## TG 14:0_31:0

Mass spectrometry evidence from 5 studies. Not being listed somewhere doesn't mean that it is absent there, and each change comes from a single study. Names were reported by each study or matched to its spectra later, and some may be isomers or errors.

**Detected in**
* blood plasma (Homo sapiens) — 1 study
* MCF-7 cells (Homo sapiens) — 1 study
* T-47D cells (Homo sapiens) — 1 study
* A549 cells (Homo sapiens) — 1 study
* bone marrow-derived macrophages (Mus musculus) — 1 study
* liver (Mus musculus) — 1 study

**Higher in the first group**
* bone marrow-derived macrophages from male C57BL/6J mice | TLR7 ligand (48 h) vs untreated | quantified only in TLR7 (n=4)
* bone marrow-derived macrophages from male C57BL/6J mice | TLR9 ligand (48 h) vs untreated | quantified only in TLR9 (n=4)
* bone marrow-derived macrophages from male C57BL/6J mice | TLR2 ligand (48 h) vs no ligand, both preloaded with acetylated LDL | 1.6-fold (n=4)
* bone marrow-derived macrophages from male C57BL/6J mice | TLR3 ligand (48 h) vs no ligand, both preloaded with acetylated LDL | 2.6-fold (n=4); this study has 3 more such comparisons
* bone marrow-derived macrophages differentiated in culture from C57BL/6J mice | TLR2 ligand (24 h) vs untreated | 2.2-fold (n=4)
* bone marrow-derived macrophages differentiated in culture from C57BL/6J mice | TLR3 ligand (24 h) vs untreated | 1.9-fold (n=4)
* bone marrow-derived macrophages differentiated in culture from C57BL/6J mice | TLR4 ligand (24 h) vs untreated | 2.1-fold (n=4)
* bone marrow-derived macrophages differentiated in culture from C57BL/6J mice | TLR7 ligand (24 h) vs untreated | 2.4-fold (n=4); this study has 6 more such comparisons
* bone marrow-derived macrophages from C57BL/6J mice | TLR2 ligand (48 h) vs untreated | quantified only in WT TLR2 (n=4)
* bone marrow-derived macrophages from C57BL/6J mice | TLR7 ligand (48 h) vs untreated | quantified only in WT TLR7 (n=4)
* bone marrow-derived macrophages from C57BL/6J mice | TLR9 ligand (48 h) vs untreated | quantified only in WT TLR9 (n=4)
* human MCF-7 breast cancer cells | giredestrant (1 nM, 7 days) vs DMSO | 1.8-fold (n=4)
* human MCF-7 breast cancer cells | giredestrant plus palbociclib (7 days) vs DMSO | 2.2-fold (n=4)

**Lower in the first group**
* human A549 lung cancer cells with doxycycline-inducible NRF2 shRNA and rescue construct | doxycycline vs no doxycycline, luciferase construct | 1.7-fold (n=4)